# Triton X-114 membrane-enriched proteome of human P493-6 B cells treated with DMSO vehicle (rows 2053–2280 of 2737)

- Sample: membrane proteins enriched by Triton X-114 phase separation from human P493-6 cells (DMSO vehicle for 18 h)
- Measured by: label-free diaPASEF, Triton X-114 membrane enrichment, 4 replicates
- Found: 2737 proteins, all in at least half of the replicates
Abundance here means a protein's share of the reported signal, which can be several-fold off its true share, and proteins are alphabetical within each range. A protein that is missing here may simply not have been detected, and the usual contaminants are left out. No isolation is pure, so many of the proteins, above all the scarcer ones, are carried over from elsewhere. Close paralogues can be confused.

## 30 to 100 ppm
{"gene": "AARS2", "accession": "Q5JTZ9", "description": "Alanine--tRNA ligase, mitochondrial"}
{"gene": "ABCF2", "accession": "Q9UG63", "description": "ATP-binding cassette sub-family F member 2"}
{"gene": "AGFG1", "accession": "P52594", "description": "Arf-GAP domain and FG repeat-containing protein 1"}
{"gene": "AIP", "accession": "O00170", "description": "AH receptor-interacting protein"}
{"gene": "ALDH16A1", "accession": "Q8IZ83", "description": "Aldehyde dehydrogenase family 16 member A1"}
{"gene": "ALDH18A1", "accession": "P54886", "description": "Delta-1-pyrroline-5-carboxylate synthase"}
{"gene": "AP1M1", "accession": "Q9BXS5", "description": "AP-1 complex subunit mu-1"}
{"gene": "AP3D1", "accession": "O14617", "description": "AP-3 complex subunit delta-1"}
{"gene": "AP4B1", "accession": "Q9Y6B7", "description": "AP-4 complex subunit beta-1"}
{"gene": "AP5Z1", "accession": "O43299", "description": "AP-5 complex subunit zeta-1"}
{"gene": "ARHGEF1", "accession": "Q92888", "description": "Rho guanine nucleotide exchange factor 1"}
{"gene": "ARPC5", "accession": "O15511", "description": "Actin-related protein 2/3 complex subunit 5"}
{"gene": "ATG4B", "accession": "Q9Y4P1", "description": "Cysteine protease ATG4B"}
{"gene": "ATP6V1D", "accession": "Q9Y5K8", "description": "V-type proton ATPase subunit D"}
{"gene": "ATR", "accession": "Q13535", "description": "Serine/threonine-protein kinase ATR"}
{"gene": "BBC3", "accession": "Q9BXH1", "description": "Bcl-2-binding component 3, isoforms 1/2"}
{"gene": "BCCIP", "accession": "Q9P287", "description": "BRCA2 and CDKN1A-interacting protein"}
{"gene": "BMPR2", "accession": "Q13873", "description": "Bone morphogenetic protein receptor type-2"}
{"gene": "BUB1", "accession": "O43683", "description": "Mitotic checkpoint serine/threonine-protein kinase BUB1"}
{"gene": "BUB3", "accession": "O43684", "description": "Mitotic checkpoint protein BUB3"}
{"gene": "CAMK2D", "accession": "Q13557", "description": "Calcium/calmodulin-dependent protein kinase type II subunit delta"}
{"gene": "CAND2", "accession": "O75155", "description": "Cullin-associated NEDD8-dissociated protein 2"}
{"gene": "CASP4", "accession": "P49662", "description": "Caspase-4"}
{"gene": "CAST", "accession": "P20810", "description": "Calpastatin"}
{"gene": "CDC123", "accession": "O75794", "description": "Translation initiation factor eIF2 assembly protein"}
{"gene": "CDC23", "accession": "Q9UJX2", "description": "Cell division cycle protein 23 homolog"}
{"gene": "CDKAL1", "accession": "Q5VV42", "description": "Threonylcarbamoyladenosine tRNA methylthiotransferase"}
{"gene": "CLUH", "accession": "O75153", "description": "Clustered mitochondria protein homolog"}
{"gene": "COG2", "accession": "Q14746", "description": "Conserved oligomeric Golgi complex subunit 2"}
{"gene": "COPS6", "accession": "Q7L5N1", "description": "COP9 signalosome complex subunit 6"}
{"gene": "COQ5", "accession": "Q5HYK3", "description": "2-methoxy-6-polyprenyl-1,4-benzoquinol methylase, mitochondrial"}
{"gene": "CUL5", "accession": "Q93034", "description": "Cullin-5"}
{"gene": "CXorf38", "accession": "Q8TB03", "description": "Uncharacterized protein CXorf38"}
{"gene": "DCP1A", "accession": "Q9NPI6", "description": "mRNA-decapping enzyme 1A"}
{"gene": "DDA1", "accession": "Q9BW61", "description": "DET1- and DDB1-associated protein 1"}
{"gene": "DNAJC3", "accession": "Q13217", "description": "DnaJ homolog subfamily C member 3"}
{"gene": "DOCK10", "accession": "Q96BY6", "description": "Dedicator of cytokinesis protein 10"}
{"gene": "DPAGT1", "accession": "Q9H3H5", "description": "UDP-N-acetylglucosamine--dolichyl-phosphate N-acetylglucosaminephosphotransferase"}
{"gene": "DSG2", "accession": "Q14126", "description": "Desmoglein-2"}
{"gene": "EARS2", "accession": "Q5JPH6", "description": "Nondiscriminating glutamyl-tRNA synthetase EARS2, mitochondrial"}
{"gene": "EFR3A", "accession": "Q14156", "description": "Protein EFR3 homolog A"}
{"gene": "ELMOD2", "accession": "Q8IZ81", "description": "ELMO domain-containing protein 2"}
{"gene": "ERAL1", "accession": "O75616", "description": "GTPase Era, mitochondrial"}
{"gene": "ERLIN2", "accession": "O94905", "description": "Erlin-2"}
{"gene": "ETNK1", "accession": "Q9HBU6", "description": "Ethanolamine kinase 1"}
{"gene": "EVI2B", "accession": "P34910", "description": "Protein EVI2B"}
{"gene": "EXOC2", "accession": "Q96KP1", "description": "Exocyst complex component 2"}
{"gene": "EXOC5", "accession": "O00471", "description": "Exocyst complex component 5"}
{"gene": "EXOSC10", "accession": "Q01780", "description": "Exosome complex component 10"}
{"gene": "EXTL2", "accession": "Q9UBQ6", "description": "Exostosin-like 2"}
{"gene": "FAM78A", "accession": "Q5JUQ0", "description": "Protein FAM78A"}
{"gene": "FGD2", "accession": "Q7Z6J4", "description": "FYVE, RhoGEF and PH domain-containing protein 2"}
{"gene": "FHIP2A", "accession": "Q5W0V3", "description": "FHF complex subunit HOOK interacting protein 2A"}
{"gene": "FLI1", "accession": "Q01543", "description": "Friend leukemia integration 1 transcription factor"}
{"gene": "FLVCR1", "accession": "Q9Y5Y0", "description": "Choline/ethanolamine transporter FLVCR1"}
{"gene": "G3BP1", "accession": "Q13283", "description": "Ras GTPase-activating protein-binding protein 1"}
{"gene": "GAPVD1", "accession": "Q14C86", "description": "GTPase-activating protein and VPS9 domain-containing protein 1"}
{"gene": "GATD1", "accession": "Q8NB37", "description": "Glutamine amidotransferase-like class 1 domain-containing protein 1"}
{"gene": "GCLM", "accession": "P48507", "description": "Glutamate--cysteine ligase regulatory subunit"}
{"gene": "GDPD1", "accession": "Q8N9F7", "description": "Lysophospholipase D GDPD1"}
{"gene": "GDPD5", "accession": "Q8WTR4", "description": "Glycerophosphodiester phosphodiesterase domain-containing protein 5"}
{"gene": "GET1", "accession": "O00258", "description": "Guided entry of tail-anchored proteins factor 1"}
{"gene": "GLE1", "accession": "Q53GS7", "description": "mRNA export factor GLE1"}
{"gene": "GMPPB", "accession": "Q9Y5P6", "description": "Mannose-1-phosphate guanylyltransferase catalytic subunit beta"}
{"gene": "GPR107", "accession": "Q5VW38", "description": "Protein GPR107"}
{"gene": "GRHPR", "accession": "Q9UBQ7", "description": "Glyoxylate reductase/hydroxypyruvate reductase"}
{"gene": "HELLS", "accession": "Q9NRZ9", "description": "Lymphoid-specific helicase"}
{"gene": "HERC4", "accession": "Q5GLZ8", "description": "Probable E3 ubiquitin-protein ligase HERC4"}
{"gene": "HGH1", "accession": "Q9BTY7", "description": "Protein HGH1 homolog"}
{"gene": "HMGB2", "accession": "P26583", "description": "High mobility group protein B2"}
{"gene": "HNRNPA0", "accession": "Q13151", "description": "Heterogeneous nuclear ribonucleoprotein A0"}
{"gene": "HS2ST1", "accession": "Q7LGA3", "description": "Heparan sulfate 2-O-sulfotransferase 1"}
{"gene": "HSDL2", "accession": "Q6YN16", "description": "Hydroxysteroid dehydrogenase-like protein 2"}
{"gene": "HSPA13", "accession": "P48723", "description": "Heat shock 70 kDa protein 13"}
{"gene": "IDI1", "accession": "Q13907", "description": "Isopentenyl-diphosphate Delta-isomerase 1"}
{"gene": "IGBP1", "accession": "P78318", "description": "Immunoglobulin-binding protein 1"}
{"gene": "IL3RA", "accession": "P26951", "description": "Interleukin-3 receptor subunit alpha"}
{"gene": "INPP5B", "accession": "P32019", "description": "Type II inositol 1,4,5-trisphosphate 5-phosphatase"}
{"gene": "KNTC1", "accession": "P50748", "description": "Kinetochore-associated protein 1"}
{"gene": "KPNA3", "accession": "O00505", "description": "Importin subunit alpha-4"}
{"gene": "LDLRAD4", "accession": "O15165", "description": "Low-density lipoprotein receptor class A domain-containing protein 4"}
{"gene": "LEMD3", "accession": "Q9Y2U8", "description": "Inner nuclear membrane protein Man1"}
{"gene": "LIPE", "accession": "Q05469", "description": "Hormone-sensitive lipase"}
{"gene": "LPGAT1", "accession": "Q92604", "description": "Acyl-CoA:lysophosphatidylglycerol acyltransferase 1"}
{"gene": "LRBA", "accession": "P50851", "description": "Lipopolysaccharide-responsive and beige-like anchor protein"}
{"gene": "LRCH4", "accession": "O75427", "description": "Leucine-rich repeat and calponin homology domain-containing protein 4"}
{"gene": "MAGOH/MAGOHB", "accession": "P61326", "description": "Protein mago nashi homolog"}
{"gene": "MAN1A2", "accession": "O60476", "description": "Mannosyl-oligosaccharide 1,2-alpha-mannosidase IB"}
{"gene": "MANEA", "accession": "Q5SRI9", "description": "Glycoprotein endo-alpha-1,2-mannosidase"}
{"gene": "MAP1S", "accession": "Q66K74", "description": "Microtubule-associated protein 1S"}
{"gene": "MAP2K3", "accession": "P46734", "description": "Dual specificity mitogen-activated protein kinase kinase 3"}
{"gene": "MCOLN2", "accession": "Q8IZK6", "description": "Mucolipin-2"}
{"gene": "MED16", "accession": "Q9Y2X0", "description": "Mediator of RNA polymerase II transcription subunit 16"}
{"gene": "MED20", "accession": "Q9H944", "description": "Mediator of RNA polymerase II transcription subunit 20"}
{"gene": "MFSD6", "accession": "Q6ZSS7", "description": "Major facilitator superfamily domain-containing protein 6"}
{"gene": "MLH1", "accession": "P40692", "description": "DNA mismatch repair protein Mlh1"}
{"gene": "MORF4L1", "accession": "Q9UBU8", "description": "Mortality factor 4-like protein 1"}
{"gene": "MRPL13", "accession": "Q9BYD1", "description": "Large ribosomal subunit protein uL13m"}
{"gene": "MRPL37", "accession": "Q9BZE1", "description": "Large ribosomal subunit protein mL37"}
{"gene": "MSRA", "accession": "Q9UJ68", "description": "Mitochondrial peptide methionine sulfoxide reductase"}
{"gene": "MSTO1", "accession": "Q9BUK6", "description": "Protein misato homolog 1"}
{"gene": "MTA2", "accession": "O94776", "description": "Metastasis-associated protein MTA2"}
{"gene": "MYBBP1A", "accession": "Q9BQG0", "description": "Myb-binding protein 1A"}
{"gene": "MYG1", "accession": "Q9HB07", "description": "MYG1 exonuclease"}
{"gene": "NAT1", "accession": "P18440", "description": "Arylamine N-acetyltransferase 1"}
{"gene": "NBEAL2", "accession": "Q6ZNJ1", "description": "Neurobeachin-like protein 2"}
{"gene": "NELFA", "accession": "Q9H3P2", "description": "Negative elongation factor A"}
{"gene": "NFS1", "accession": "Q9Y697", "description": "Cysteine desulfurase"}
{"gene": "NT5DC1", "accession": "Q5TFE4", "description": "5'-nucleotidase domain-containing protein 1"}
{"gene": "NUP107", "accession": "P57740", "description": "Nuclear pore complex protein Nup107"}
{"gene": "NUP160", "accession": "Q12769", "description": "Nuclear pore complex protein Nup160"}
{"gene": "NUP188", "accession": "Q5SRE5", "description": "Nucleoporin NUP188"}
{"gene": "NUP54", "accession": "Q7Z3B4", "description": "Nucleoporin p54"}
{"gene": "NUP98", "accession": "P52948", "description": "Nuclear pore complex protein Nup98-Nup96"}
{"gene": "OSBPL9", "accession": "Q96SU4", "description": "Oxysterol-binding protein-related protein 9"}
{"gene": "P2RX4", "accession": "Q99571", "description": "P2X purinoceptor 4"}
{"gene": "PALD1", "accession": "Q9ULE6", "description": "Paladin"}
{"gene": "PANK4", "accession": "Q9NVE7", "description": "4'-phosphopantetheine phosphatase"}
{"gene": "PANX1", "accession": "Q96RD7", "description": "Pannexin-1"}
{"gene": "PARVB", "accession": "Q9HBI1", "description": "Beta-parvin"}
{"gene": "PBK", "accession": "Q96KB5", "description": "Lymphokine-activated killer T-cell-originated protein kinase"}
{"gene": "PDCD1LG2", "accession": "Q9BQ51", "description": "Programmed cell death 1 ligand 2"}
{"gene": "PDIA6", "accession": "Q15084", "description": "Protein disulfide-isomerase A6"}
{"gene": "PDS5B", "accession": "Q9NTI5", "description": "Sister chromatid cohesion protein PDS5 homolog B"}
{"gene": "PDSS2", "accession": "Q86YH6", "description": "All trans-polyprenyl-diphosphate synthase PDSS2"}
{"gene": "PELP1", "accession": "Q8IZL8", "description": "Proline-, glutamic acid- and leucine-rich protein 1"}
{"gene": "PLD3", "accession": "Q8IV08", "description": "5'-3' exonuclease PLD3"}
{"gene": "PMF1", "accession": "Q6P1K2", "description": "Polyamine-modulated factor 1"}
{"gene": "POLD1", "accession": "P28340", "description": "DNA polymerase delta catalytic subunit"}
{"gene": "PPP1CB", "accession": "P62140", "description": "Serine/threonine-protein phosphatase PP1-beta catalytic subunit"}
{"gene": "PPP3CC", "accession": "P48454", "description": "Serine/threonine-protein phosphatase 2B catalytic subunit gamma isoform"}
{"gene": "PPP6R3", "accession": "Q5H9R7", "description": "Serine/threonine-protein phosphatase 6 regulatory subunit 3"}
{"gene": "PRPS2", "accession": "P11908", "description": "Ribose-phosphate pyrophosphokinase 2"}
{"gene": "PSME4", "accession": "Q14997", "description": "Proteasome activator complex subunit 4"}
{"gene": "RAB13", "accession": "P51153", "description": "Ras-related protein Rab-13"}
{"gene": "RASAL3", "accession": "Q86YV0", "description": "RAS protein activator like-3"}
{"gene": "REEP4", "accession": "Q9H6H4", "description": "Receptor expression-enhancing protein 4"}
{"gene": "RELA", "accession": "Q04206", "description": "Transcription factor p65"}
{"gene": "RFC3", "accession": "P40938", "description": "Replication factor C subunit 3"}
{"gene": "RNF141", "accession": "Q8WVD5", "description": "RING finger protein 141"}
{"gene": "RO60", "accession": "P10155", "description": "RNA-binding protein RO60"}
{"gene": "RPAP1", "accession": "Q9BWH6", "description": "RNA polymerase II-associated protein 1"}
{"gene": "RPL8", "accession": "P62917", "description": "Large ribosomal subunit protein uL2"}
{"gene": "RPS23", "accession": "P62266", "description": "Small ribosomal subunit protein uS12"}
{"gene": "RPS6KA3", "accession": "P51812", "description": "Ribosomal protein S6 kinase alpha-3"}
{"gene": "RTCA", "accession": "O00442", "description": "RNA 3'-terminal phosphate cyclase"}
{"gene": "SEC11A", "accession": "P67812", "description": "Signal peptidase complex catalytic subunit SEC11A"}
{"gene": "SEC13", "accession": "P55735", "description": "Protein SEC13 homolog"}
{"gene": "SEC16A", "accession": "O15027", "description": "Protein transport protein Sec16A"}
{"gene": "SEC23IP", "accession": "Q9Y6Y8", "description": "SEC23-interacting protein"}
{"gene": "SERPINH1", "accession": "P50454", "description": "Serpin H1"}
{"gene": "SGPP1", "accession": "Q9BX95", "description": "Sphingosine-1-phosphate phosphatase 1"}
{"gene": "SLC12A2", "accession": "P55011", "description": "Solute carrier family 12 member 2"}
{"gene": "SLC30A1", "accession": "Q9Y6M5", "description": "Proton-coupled zinc antiporter SLC30A1"}
{"gene": "SLC35A1", "accession": "P78382", "description": "CMP-sialic acid transporter"}
{"gene": "SLC9A7", "accession": "Q96T83", "description": "Sodium/hydrogen exchanger 7"}
{"gene": "SLMAP", "accession": "Q14BN4", "description": "Sarcolemmal membrane-associated protein"}
{"gene": "SMC4", "accession": "Q9NTJ3", "description": "Structural maintenance of chromosomes protein 4"}
{"gene": "SMU1", "accession": "Q2TAY7", "description": "WD40 repeat-containing protein SMU1"}
{"gene": "SQSTM1", "accession": "Q13501", "description": "Sequestosome-1"}
{"gene": "ST6GAL1", "accession": "P15907", "description": "Beta-galactoside alpha-2,6-sialyltransferase 1"}
{"gene": "ST7", "accession": "Q9NRC1", "description": "Suppressor of tumorigenicity 7 protein"}
{"gene": "STARD3", "accession": "Q14849", "description": "StAR-related lipid transfer protein 3"}
{"gene": "STARD7", "accession": "Q9NQZ5", "description": "StAR-related lipid transfer protein 7, mitochondrial"}
{"gene": "STAT5A/STAT5B", "accession": "P42229", "description": "Signal transducer and activator of transcription 5A"}
{"gene": "SYNE3", "accession": "Q6ZMZ3", "description": "Nesprin-3"}
{"gene": "TCF3", "accession": "P15923", "description": "Transcription factor E2-alpha"}
{"gene": "THOC1", "accession": "Q96FV9", "description": "THO complex subunit 1"}
{"gene": "TMEM120A", "accession": "Q9BXJ8", "description": "Transmembrane protein 120A"}
{"gene": "TMEM242", "accession": "Q9NWH2", "description": "Transmembrane protein 242"}
{"gene": "TMEM263", "accession": "Q8WUH6", "description": "Transmembrane protein 263"}
{"gene": "TNFRSF10A", "accession": "O00220", "description": "Tumor necrosis factor receptor superfamily member 10A"}
{"gene": "TOR1AIP2", "accession": "Q8NFQ8", "description": "Torsin-1A-interacting protein 2"}
{"gene": "TPM4", "accession": "P67936", "description": "Tropomyosin alpha-4 chain"}
{"gene": "TPT1", "accession": "P13693", "description": "Translationally-controlled tumor protein"}
{"gene": "TRIM25", "accession": "Q14258", "description": "E3 ubiquitin/ISG15 ligase TRIM25"}
{"gene": "TSPAN3", "accession": "O60637", "description": "Tetraspanin-3"}
{"gene": "TSPAN9", "accession": "O75954", "description": "Tetraspanin-9"}
{"gene": "TTC39C", "accession": "Q8N584", "description": "Tetratricopeptide repeat protein 39C"}
{"gene": "TUBGCP3", "accession": "Q96CW5", "description": "Gamma-tubulin complex component 3"}
{"gene": "UBAP2", "accession": "Q5T6F2", "description": "Ubiquitin-associated protein 2"}
{"gene": "UBE2K", "accession": "P61086", "description": "Ubiquitin-conjugating enzyme E2 K"}
{"gene": "UBE3C", "accession": "Q15386", "description": "Ubiquitin-protein ligase E3C"}
{"gene": "UBL3", "accession": "O95164", "description": "Ubiquitin-like protein 3"}
{"gene": "UFC1", "accession": "Q9Y3C8", "description": "Ubiquitin-fold modifier-conjugating enzyme 1"}
{"gene": "UGDH", "accession": "O60701", "description": "UDP-glucose 6-dehydrogenase"}
{"gene": "UMPS", "accession": "P11172", "description": "Uridine 5'-monophosphate synthase"}
{"gene": "USP3", "accession": "Q9Y6I4", "description": "Ubiquitin carboxyl-terminal hydrolase 3"}
{"gene": "VPS51", "accession": "Q9UID3", "description": "Vacuolar protein sorting-associated protein 51 homolog"}
{"gene": "WAC", "accession": "Q9BTA9", "description": "WW domain-containing adapter protein with coiled-coil"}
{"gene": "WASHC4", "accession": "Q2M389", "description": "WASH complex subunit 4"}
{"gene": "WDR18", "accession": "Q9BV38", "description": "WD repeat-containing protein 18"}
{"gene": "YAE1", "accession": "Q9NRH1", "description": "Protein YAE1 homolog"}
{"gene": "ZWILCH", "accession": "Q9H900", "description": "Protein zwilch homolog"}

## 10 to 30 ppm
{"gene name": "ACOT2/ACOT1", "accession": "P49753", "protein": "Acyl-coenzyme A thioesterase 2, mitochondrial"}
{"gene name": "ADPRS", "accession": "Q9NX46", "protein": "ADP-ribosylhydrolase ARH3"}
{"gene name": "ALPL", "accession": "P05186", "protein": "Alkaline phosphatase, tissue-nonspecific isozyme"}
{"gene name": "BAG5", "accession": "Q9UL15", "protein": "BAG family molecular chaperone regulator 5"}
{"gene name": "BIRC6", "accession": "Q9NR09", "protein": "Dual E2 ubiquitin-conjugating enzyme/E3 ubiquitin-protein ligase BIRC6"}
{"gene name": "CDC27", "accession": "P30260", "protein": "Cell division cycle protein 27 homolog"}
{"gene name": "CKB", "accession": "P12277", "protein": "Creatine kinase B-type"}
{"gene name": "CLASP1", "accession": "Q7Z460", "protein": "CLIP-associating protein 1"}
{"gene name": "CPNE3", "accession": "O75131", "protein": "Copine-3"}
{"gene name": "ECI2", "accession": "O75521", "protein": "Enoyl-CoA delta isomerase 2"}
{"gene name": "ELMO2", "accession": "Q96JJ3", "protein": "Engulfment and cell motility protein 2"}
{"gene name": "ERGIC2", "accession": "Q96RQ1", "protein": "Endoplasmic reticulum-Golgi intermediate compartment protein 2"}
{"gene name": "GTF2B", "accession": "Q00403", "protein": "Transcription initiation factor IIB"}
{"gene name": "HDHD2", "accession": "Q9H0R4", "protein": "Haloacid dehalogenase-like hydrolase domain-containing protein 2"}
{"gene name": "HSD17B11", "accession": "Q8NBQ5", "protein": "Estradiol 17-beta-dehydrogenase 11"}
{"gene name": "IGF2BP3", "accession": "O00425", "protein": "Insulin-like growth factor 2 mRNA-binding protein 3"}
{"gene name": "LENG8", "accession": "Q96PV6", "protein": "Leukocyte receptor cluster member 8"}
{"gene name": "MAP2K4", "accession": "P45985", "protein": "Dual specificity mitogen-activated protein kinase kinase 4"}
{"gene name": "MYO1G", "accession": "B0I1T2", "protein": "Unconventional myosin-Ig"}
{"gene name": "NSUN2", "accession": "Q08J23", "protein": "RNA cytosine C(5)-methyltransferase NSUN2"}
{"gene name": "PHPT1", "accession": "Q9NRX4", "protein": "14 kDa phosphohistidine phosphatase"}
{"gene name": "PRORP", "accession": "O15091", "protein": "Mitochondrial ribonuclease P catalytic subunit"}
{"gene name": "PRPF3", "accession": "O43395", "protein": "U4/U6 small nuclear ribonucleoprotein Prp3"}
{"gene name": "PRPSAP1", "accession": "Q14558", "protein": "Phosphoribosyl pyrophosphate synthase-associated protein 1"}
{"gene name": "RINT1", "accession": "Q6NUQ1", "protein": "RAD50-interacting protein 1"}
{"gene name": "RNASEH2A", "accession": "O75792", "protein": "Ribonuclease H2 subunit A"}
{"gene name": "RWDD4", "accession": "Q6NW29", "protein": "RWD domain-containing protein 4"}
{"gene name": "SLC9A6", "accession": "Q92581", "protein": "Sodium/hydrogen exchanger 6"}
{"gene name": "SNX9", "accession": "Q9Y5X1", "protein": "Sorting nexin-9"}
{"gene name": "SYMPK", "accession": "Q92797", "protein": "Symplekin"}
{"gene name": "TLE5", "accession": "Q08117", "protein": "TLE family member 5"}
{"gene name": "TRIM65", "accession": "Q6PJ69", "protein": "E3 ubiquitin-protein ligase TRIM65"}
{"gene name": "VPS35L", "accession": "Q7Z3J2", "protein": "VPS35 endosomal protein-sorting factor-like"}
{"gene name": "YWHAE", "accession": "P62258", "protein": "14-3-3 protein epsilon"}